**Bos taurus RNH1 (Ribonuclease inhibitor) [Q3SZN8]**

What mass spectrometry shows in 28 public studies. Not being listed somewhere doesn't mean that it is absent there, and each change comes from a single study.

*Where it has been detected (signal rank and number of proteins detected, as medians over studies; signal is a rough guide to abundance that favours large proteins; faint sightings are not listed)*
endometrial epithelial cells; #31 of 1700 (1 study)
submandibular gland; #46 of 3100 (1 study)
corpus luteum; #74 of 1700 (1 study)
granulosa cells; #220 of 4100 (1 study)
myoblasts; #240 of 4800 (1 study)
MDBK cells (Bos taurus with Caprine alphaherpesvirus 1); #230 of 3100 (1 study)
MDBK cells; #230 of 3100 (1 study)
rumen epithelium; #300 of 3000 (1 study)
anterior pituitary; #470 of 3800 (1 study)
peripheral blood lymphocytes; #340 of 1900 (1 study)
cumulus cells; #370 of 2100 (1 study)
arcuate nucleus; #540 of 4300 (1 study)
testis; #630 of 4400 (1 study)
vitreous humor; #410 of 1200 (1 study)
oocytes; #330 of 700 (2 studies, 260 to 390)
skeletal muscle; #420 of 940 (1 study)
kidney; #990 of 5200 (1 study)
milk somatic cells; #580 of 1500 (1 study)
blastocyst; #790 of 2300 (1 study)
embryo; #850 of 1700 (1 study)
sperm; #1700 of 2500 (1 study)

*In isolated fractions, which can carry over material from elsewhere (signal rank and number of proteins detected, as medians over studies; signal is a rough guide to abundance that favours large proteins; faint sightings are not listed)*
lens cortex, soluble fraction; #120 of 710 (1 study)
vitreous humor, extracellular vesicles; #140 of 970 (1 study)
seminal plasma, extracellular vesicles; #220 of 1800 (1 study)
oviduct, decellularized extracellular matrix; #270 of 2500 (1 study)
uterine fluid, extracellular vesicles; #230 of 1600 (2 studies, 170 to 290)
milk, extracellular vesicles; #140 of 500 (1 study)
lens cortex, insoluble fraction; #270 of 1200 (1 study)
endometrium, decellularized extracellular matrix; #380 of 1900 (1 study)
ovarian cortex, decellularized extracellular matrix; #440 of 1900 (1 study)
ovarian medulla, decellularized extracellular matrix; #590 of 2200 (1 study)
heart, mitochondria; #780 of 3500 (1 study)

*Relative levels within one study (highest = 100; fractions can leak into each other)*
oviduct decellularized extracellular matrix 100, endometrium decellularized extracellular matrix 61, ovarian cortex decellularized extracellular matrix 53, ovarian medulla decellularized extracellular matrix 39

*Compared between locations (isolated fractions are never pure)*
Bos taurus decellularized extracellular matrix; endometrium vs oviduct: 1.6-fold lower (n=10)
soluble fraction of lens cortex fiber cells from bovine lenses; outer cortex region 1 vs outer cortex region 2: 1.6-fold higher (n=4)